Dynlt2, Dynein light chain Tctex-type protein 2, Mus musculus

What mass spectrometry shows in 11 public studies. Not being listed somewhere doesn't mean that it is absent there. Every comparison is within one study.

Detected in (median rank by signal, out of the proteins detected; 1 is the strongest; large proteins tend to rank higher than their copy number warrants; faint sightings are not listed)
round spermatids | rank 750 of 6100 (2 studies, 700 to 800)
testis | rank 1500 of 5200 (5 studies, 740 to 2900)
sperm | rank 2300 of 4600 (2 studies, 1900 to 2700)

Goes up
round spermatids vs late diplotene spermatocytes [sorted male germ cells from mouse testis]: 1.5x (n=3)
early diplotene vs late pachytene spermatocytes [sorted male germ cells from mouse testis]: 1.8x (n=3)
cold (5 °C) vs thermoneutral (30 °C), 3 weeks [subcutaneous white adipose tissue of male C57BL/6J mice]: 1.8x (n=5)

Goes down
Tmem232 knockout vs wild type [sperm from the cauda epididymis of 8-week-old male mice]: 7x (n=3)
Mov10l1 conditional knockout vs littermate control [testes of adult mice]: 2.3x (n=5)